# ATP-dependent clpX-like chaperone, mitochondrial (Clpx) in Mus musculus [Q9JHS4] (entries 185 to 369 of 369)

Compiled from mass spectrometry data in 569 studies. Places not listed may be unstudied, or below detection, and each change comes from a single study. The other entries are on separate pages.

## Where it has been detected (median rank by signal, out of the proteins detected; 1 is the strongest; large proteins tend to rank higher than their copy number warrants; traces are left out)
• paw skin | rank 2900 of 6900 (2 studies, 2900 to 3000)
• granulosa cells | rank 2000 of 3200 (1 study)
• microglia | rank 2800 of 6300 (7 studies, 2100 to 4100)
• colon | rank 2800 of 6100 (6 studies, 1600 to 3000)
• preosteoclasts | rank 2600 of 5600 (1 study)
• kidney glomerulus | rank 3300 of 8800 (1 study)
• quadriceps muscle | rank 2400 of 4700 (2 studies, 1700 to 3200)
• sublingual gland | rank 2200 of 3900 (1 study)
• skeletal muscle | rank 2200 of 3800 (7 studies, 690 to 2300)
• subcutaneous white adipose tissue | rank 2800 of 6100 (3 studies, 2200 to 3000)
• stomach | rank 3200 of 7700 (3 studies, 2500 to 3200)
• lineage-negative bone marrow cells | rank 2300 of 4000 (1 study)
• AML cells | rank 2700 of 5600 (1 study)
• muscle stem cells | rank 2800 of 5900 (2 studies)
• spleen B cells | rank 2800 of 5900 (2 studies, 2500 to 3100)
• cerebral cortex | rank 3000 of 6800 (7 studies, 1900 to 4200)
• mixed forebrain culture | rank 2100 of 3300 (1 study)
• mesangial cells | rank 2200 of 3500 (1 study)
• calvarial osteoblasts | rank 2600 of 4800 (1 study)
• bone marrow monocytes | rank 2400 of 4200 (1 study)
• bone marrow | rank 3300 of 7600 (2 studies, 2700 to 3900)
• brain endothelial cells | rank 2700 of 4900 (4 studies, 2000 to 3400)
• preMegE bone marrow progenitors | rank 2500 of 4200 (1 study)
• late 1-cell embryo | rank 2800 of 5200 (2 studies, 2500 to 3000)
• retina | rank 3000 of 6100 (5 studies, 2300 to 3300)
• lens | rank 2200 of 3200 (1 study)
• hippocampus | rank 3100 of 6500 (15 studies, middle half 2800 to 3700)
• liver endothelial cells | rank 2500 of 4100 (1 study)
• MII oocytes | rank 2800 of 5200 (2 studies, 2500 to 3200)
• CD4+ T cells | rank 3300 of 7100 (6 studies, 1100 to 4400)
• Hoxb8 progenitor cells | rank 2700 of 4800 (1 study)
• pericytes | rank 2800 of 5000 (1 study)
• lung | rank 3300 of 6800 (10 studies, middle half 2700 to 4000)
• calvaria | rank 2700 of 4600 (1 study)
• muscle-tendon junction | rank 2400 of 3400 (1 study)
• liver-recruited macrophages | rank 2700 of 4600 (1 study)
• prefrontal cortex | rank 3200 of 6200 (3 studies, 3000 to 3800)
• inhibitory forebrain neurons | rank 2500 of 3800 (1 study)
• peritoneal exudate cells | rank 2800 of 4700 (1 study)
• peritoneal macrophages | rank 3400 of 6800 (1 study)
• cultured microglia | rank 3400 of 7000 (1 study)
• gastrocnemius muscle | rank 2600 of 4100 (3 studies, 2100 to 3100)
• striatum | rank 3500 of 7200 (4 studies, 2000 to 3500)
• cerebellum | rank 3400 of 6600 (5 studies, 660 to 4300)
• thoracic aorta | rank 3700 of 7900 (1 study)
• brain | rank 3300 of 6000 (25 studies, middle half 2600 to 3600)
• astrocytes | rank 3500 of 6800 (2 studies, 3100 to 4000)
• peritoneal mast cells | rank 2900 of 4700 (1 study)
• Hoxb8-derived neutrophils | rank 2700 of 3900 (1 study)
• ileum | rank 3400 of 6100 (1 study)
• cancer-associated fibroblasts | rank 3200 of 5500 (1 study)
• proximal colon | rank 3300 of 5900 (1 study)
• nucleus accumbens | rank 3200 of 5400 (1 study)
• dorsal root ganglion | rank 4100 of 8800 (2 studies, 4000 to 4200)
• cortico-hippocampal neurons | rank 2700 of 4000 (1 study)
• forebrain excitatory neurons | rank 3000 of 4700 (1 study)
• naive CD8+ T cells | rank 3000 of 4700 (2 studies, 2900 to 3200)
• distal colon | rank 3400 of 6000 (1 study)
• midbrain | rank 3200 of 5100 (1 study)
• activated CD4+ T cells | rank 3000 of 4600 (2 studies)
• cecum | rank 2900 of 4200 (1 study)
• lung tumor | rank 3100 of 4400 (1 study)
• mast cells | rank 3900 of 6600 (1 study)
• hypothalamus | rank 4000 of 6700 (4 studies, 3000 to 4600)
• blood myeloid cells | rank 3900 of 6000 (1 study)
• sciatic nerve | rank 4300 of 7000 (3 studies, 3000 to 4600)
• cortex | rank 4500 of 6700 (1 study)

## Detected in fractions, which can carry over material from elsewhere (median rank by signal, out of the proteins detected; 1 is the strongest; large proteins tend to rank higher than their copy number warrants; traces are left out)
• kidney, mitochondria | rank 260 of 1100 (2 studies, 220 to 310)
• liver, mitochondria | rank 370 of 2000 (5 studies, 140 to 460)
• brown adipocytes, mitochondria | rank 490 of 3200 (1 study)
• brown adipose tissue, mitochondria | rank 300 of 1100 (6 studies, 210 to 390)
• heart, mitochondria | rank 330 of 1300 (3 studies, 270 to 380)
• liver, nuclear extract | rank 800 of 6500 (1 study)
• bone marrow, membranes | rank 950 of 8500 (1 study)
• liver, cytoplasm | rank 900 of 6600 (1 study)
• heart left ventricle, soluble fraction | rank 720 of 3800 (1 study)
• hepatic stellate cells, membranes | rank 760 of 3900 (1 study)
• liver, extracellular matrix | rank 690 of 2800 (1 study)
• mesothelial cells, membranes | rank 1000 of 6000 (1 study)
• hepatic stellate cells, cytosol | rank 730 of 3100 (1 study)
• primary myoblasts, cytoplasm | rank 850 of 3800 (1 study)
• small intestinal epithelial cells, membranes | rank 1100 of 6400 (1 study)
• kidney, nuclear extract | rank 1200 of 7200 (1 study)
• pancreas, soluble fraction | rank 980 of 4000 (1 study)
• heart, membranes | rank 1300 of 4900 (1 study)
• cerebral cortex, synaptoneurosomes | rank 1800 of 8600 (1 study)
• embryonic stem cells, nucleus | rank 1800 of 6700 (1 study)
• C2C12 cells, cytoplasm | rank 2000 of 6900 (1 study)

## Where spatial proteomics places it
• mitochondrion | cortical neurons, primary neurons, liver, E14TG2a cells, RAW264.7 cells

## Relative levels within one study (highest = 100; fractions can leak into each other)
• liver mitochondria 100, kidney mitochondria 91, brown adipose tissue mitochondria 57, heart mitochondria 27
• right ventricle 100, left ventricle 98, left atrium 65, right atrium 43
• liver 100, kidney 82, brain 32
• kidney 100, lung 51, thymus 45, spleen 20
• morula 100, blastocyst 98, 8-cell embryo 72, 4-cell embryo 40, down to MII oocytes 22
• BV-2 cells 100, cultured microglia 40, microglia 25
• liver 100, kidney 90, brain 27
• liver 100, kidney 80, heart 44, gonadal adipose tissue 44, down to lung 17
• fractions of 4T1 cells: blebbisomes 100, motile vesicles 15, 2800 g pellet 11, large extracellular vesicles 6, down to small extracellular vesicles 1

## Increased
• 8-cell embryo vs 4-cell embryo — mouse oocytes and preimplantation embryos — 1.8x (n=3)
• LPS + IL-4 stimulation vs naive — primary B cells from mouse lymph nodes, activated in culture — 3.3x (n=3)
• activated vs naive — primary B cells from mouse lymph nodes — 2x (n=3)
• LPS and IL-4 (24 h) vs naive — CD19+ B cells sorted from lymph nodes of adult C57BL/6 mice — 2.2x (n=3)
• anti-CD40 (40 h) vs naive — B cells purified from lymph nodes of adult C57BL/6 mice — 1.6x (n=3)
• anti-CD40 + IL-4 (40 h) vs naive — B cells purified from lymph nodes of adult C57BL/6 mice — 3.5x (n=3)
• anti-IgM (40 h) vs naive — B cells purified from lymph nodes of adult C57BL/6 mice — 2.3x (n=3)
• anti-IgM + anti-CD40 (40 h) vs naive — B cells purified from lymph nodes of adult C57BL/6 mice — 2.5x (n=3); this study has 2 more such comparisons
• blastocyst vs full-grown oocyte — blastocysts from C57BL/6J female x PWK/PhJ male mice, cultured in vitro from 8-cell embryos vs full-grown oocytes of C57BL/6J female mice — 6.5x (n=2)
• cold (6 °C) for 3 days vs thermoneutrality (30 °C) — crude mitochondrial fraction from brown adipose tissue of adult mice — 2.4x (n=3)
• cold (6 °C) for 7 days vs thermoneutrality (30 °C) — crude mitochondrial fraction from brown adipose tissue of adult mice — 2x (n=3)
• CD3/CD28 stimulation for 48 h vs not stimulated, Foxk1 knockout — CD8+ T cells from wild-type mice — 1.9x (n=4)
• Clpp knockout vs control, both with non-targeting siRNA — immortalized mouse embryonic fibroblasts — 1.7x (n=3)
• Clpp knockout plus Lonp1 knockdown vs control — immortalized mouse embryonic fibroblasts — 2x (n=3)
• COX10 knockout vs wild type — gastrocnemius muscle of adult male mice — 2.9x (n=3)
• Clpp knockout vs wild type — heart mitochondria isolated from 17-week-old mice — 3.2x (n=3)
• Ssbp1 knockout vs control — ultrapure mitochondria isolated from hearts of 11-week-old mice — 1.5x (n=5)
• Ssbp1 knockout vs control — ultrapure mitochondria isolated from hearts of 17-week-old mice — 2.3x (n=5)
• cardiac-specific Cox10 knockout vs wild type — heart of young mice — 1.4x (n=5)
• Polrmt knockout vs control — Percoll-purified mitochondria from hearts of mice — 2.2x (n=9)
• Tfam knockout vs control — Percoll-purified mitochondria from hearts of mice — 2.2x (n=2)
• Mterf4 knockout vs control — Percoll-purified mitochondria from hearts of mice — 2.2x (n=4)
• Lrpprc knockout vs control — Percoll-purified mitochondria from hearts of mice — 2.1x (n=3)
• Twnk knockout vs control — Percoll-purified mitochondria from hearts of mice — 1.8x (n=3)
• hypoxia (10% O2) 24 h vs normoxia — mouse HL-1 cardiomyocyte cells — 2.7x (n=3)
• hypoxia (10% O2) 48 h vs normoxia — mouse HL-1 cardiomyocyte cells — 4.7x (n=3)
• NPLC0393 vs no NPLC0393, both with CCl4 — liver of male C57BL/6 mice — 1.3x (n=3)
• liver-specific Lonp1 knockout vs wild type — liver of mice — 4.4x (n=3)
• p62 T352A knock-in vs p62 wild type, both with hepatocyte Atg7 knockout — cytoplasmic fraction of livers from 3-month-old C57BL/6 mice — 1.9x
• osmotic stress (sucrose 450 mosm/L, 24 h) vs control medium, both mock transfected — mouse embryonic fibroblast (MEF) cells — 1.7x (n=5)
• Mfn2 knockout vs control, at 8 weeks — YFP-high sorted Purkinje neurons of mice — 2.2x (n=3)
• early pachytene vs zygotene spermatocytes — sorted male germ cells from mouse testis — 1.5x (n=3)
• cold (5 °C) vs thermoneutral (30 °C), 3 weeks — subcutaneous white adipose tissue of male C57BL/6J mice — 2.7x (n=5)
• 5% protein vs 20% protein diet, both high-carbohydrate, wild type — white adipose tissue of mice — 1.7x (n=4)

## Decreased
• Myc knockout vs control — splenic follicular B cells from mice, sorted and activated in culture with anti-IgM and IL-4 for 24 h — 1.6x (n=3)
• Usp30 knockout vs wild type, IL-2 maintained — in vitro activated cytotoxic T lymphocytes from mouse, maintained in IL-2 — 6x (n=4)
• Usp30 knockout vs wild type, both restimulated with anti-CD3 for 4.5 h — in vitro activated cytotoxic T lymphocytes from mouse, maintained in IL-2 — 5.2x (n=4)
• Usp30 knockout vs wild type, both restimulated with anti-CD3 for 4.5 h plus cycloheximide — in vitro activated cytotoxic T lymphocytes from mouse, maintained in IL-2 — 7.5x (n=4)
• AAV wild-type Rbm20 vs PBS, in wild-type mice — hearts of mice — 1.3x (n=4)
• Pam3CSK4 (100 ng/mL, 6 h) vs untreated — immortalized bone-marrow-derived macrophages from mice — 2.9x (n=3)
• Pam3CSK4 priming then transfected Kdo2-lipid A vs untreated — immortalized bone-marrow-derived macrophages from mice — 1.7x (n=3)
• Pam3CSK4 priming then transfected lipid IVa vs untreated — immortalized bone-marrow-derived macrophages from mice — 3.7x (n=3)
• unilateral ureteral obstruction vs sham operation — kidney of adult mice — 8.5x (n=5)
• postnatal day 1 vs embryonic day 15.5, wild type — whole lenses of postnatal day 1 C57BL/6J mice vs whole lenses of embryonic day 15.5 C57BL/6J mice — 1.3x (n=3)
• hepatocyte Tsc1 knockout with RagA GTP vs wild type — livers of adult female mice after 24 h fasting — 1.7x (n=4)
• hepatocyte-specific Atg7 knockout vs control — cytoplasmic fraction of livers from 3-month-old C57BL/6 mice — 1.9x
• obese-mouse adipocyte EVs (ultracentrifugation) vs vehicle — SILAC heavy-labelled mouse MIN6 insulinoma cells — 1.7x (n=4)
• cycloheximide vs control — mouse NIH/3T3 fibroblasts — 2.1x (n=4)
• postnatal day 15 vs day 10 — oocytes isolated from mouse ovaries — 1.6x (n=6)
• cerulein-induced acute pancreatitis vs sham — pancreas of mice — 1.6x (n=6)
• Pkp2 conditional knockout vs control — right ventricle of mice — 1.4x (n=5)
• 4 weeks vs 1 week of age — spleen of C57BL/6J mice — 1.6x (n=10)

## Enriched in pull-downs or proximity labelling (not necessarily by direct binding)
• Twinkle-APEX2 vs empty vector — APEX2 proximity-labelling streptavidin pull-downs from mouse C2C12 myoblasts — quantified only in Twinkle-APEX2 (n=3)
• Twinkle-K320E-APEX2 vs empty vector — APEX2 proximity-labelling streptavidin pull-downs from mouse C2C12 myoblasts — quantified only in K320E-APEX2 (n=3)
• ID4 pull-down vs IgG control — anti-ID4 pull-downs from mouse Comma-Dβ mammary epithelial cells vs anti-IgG pull-downs from mouse Comma-Dβ mammary epithelial cells — 4.1x (n=6)
• CLPP-WT-FLAG pull-down vs empty vector pull-down — anti-FLAG pull-downs from Clpp-knockout mouse embryonic fibroblasts transfected with FLAG-tagged CLPP constructs or empty vector — quantified only in CLPP wild-type (n=3)
• ATG7(2) pull-down vs empty vector pull-down — anti-FLAG pull-downs from Atg7 knockout mouse embryonic fibroblasts — 3x (n=3)
• Tfam-FLAG vs wild-type anti-FLAG pull-down, high-salt buffer — anti-FLAG pull-downs from crude mitochondria of heart of 13-week-old mice — quantified only in FLAG high salt (n=4)
• BMAL1 pull-down vs IgG, nucleolar fraction at ZT8 — pull-downs from nucleolar fractions of livers of wild-type mice vs pull-downs from pooled nucleoplasmic and nucleolar fractions of livers of wild-type mice — 2.8x (n=4)
• GST-Zfp697 pull-down vs GST alone — GST pull-downs from nuclear extracts of livers of adult male C57BL/6N mice — quantified only in GST-Zfp697 (n=3)
• HA-FLAG-CCNF pull-down vs HA-FLAG-TBC1D7 pull-down — anti-HA pull-downs from mouse N2a cells stably expressing HA-FLAG-tagged proteins — 4.1x (n=3)
• SSBP1 antibody vs PABPC1 antibody — antibody-guided proximity-labeling pull-downs from mouse RAW264.7 macrophage cells — 4.1x (n=3)
• TurboID-TTP pull-down vs TurboID alone, both after epoxomicin for 4 h — streptavidin pull-downs of biotinylated proteins from mouse RAW264.7 macrophage cells expressing TurboID — 2.4x (n=3)

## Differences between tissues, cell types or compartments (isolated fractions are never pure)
• MoVes vs small EVs — extracellular vesicles from mouse 4T1 breast cancer cells — 12x higher (n=3)
• MoVes vs large EVs — extracellular vesicles from mouse 4T1 breast cancer cells — 2.2x higher (n=3)
• CD11b-high vs CD11b-low precursors, both from control mice — Mus musculus bone marrow monocytes — 1.7x lower (n=4)
• brain capillary fraction vs whole brain lysate — Mus musculus — 1.8x higher (n=4)
• heart vs brown adipose tissue — Mus musculus mitochondria — 2x lower (n=5)
• kidney vs brain — Mus musculus — 2.6x higher (n=2)
• kidney vs brain — Mus musculus — 3.3x higher (n=2)
• kidney vs liver, ZT4 — Mus musculus nuclear extract — 1.7x lower (n=3)
• liver vs heart — Mus musculus mitochondria — 3.7x higher (n=5)
• liver vs brain — Mus musculus — 3.2x higher (n=2)
• liver vs brain — Mus musculus — 3.7x higher (n=2)
• lung vs kidney — Mus musculus — 2.2x lower (n=3)
• lung vs liver, ZT7 — Mus musculus nuclear extract — 3.6x lower (n=3)
• lung vs liver, ZT10 — Mus musculus nuclear extract — 8x lower (n=3)
• mesangial cells vs endothelial cells — Mus musculus — 1.7x higher (n=5)
• preCFU-E vs preMegE, both wild type — Mus musculus — 1.5x higher (n=3)
• outer nuclear layer vs photoreceptor segments, in control mice — Mus musculus — 6x lower (n=6)
• right atrium vs right ventricle — heart tissue of mice — 2.3x lower (n=3)
• epithelial cell-enriched fraction vs whole jejunum tissue — Mus musculus — 1.7x higher (n=9)
• TIS vs parental cell lysate — Mus musculus T-cell blasts — 2.6x lower (n=3)
• TIS vs parental cell lysate — Mus musculus T-cell blasts — 3.5x higher (n=3)
• exosomes vs parental cell lysate — Mus musculus T-cell blasts — 2.3x lower (n=3)
• thymus vs spleen — Mus musculus — 1.9x higher (n=3)

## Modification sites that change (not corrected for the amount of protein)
• T444 phosphorylation (Q9JHS4): etoposide (0.5 µM, 4 h) vs untreated — mouse embryonic stem cells grown in SILAC medium — 1.7x lower (n=2)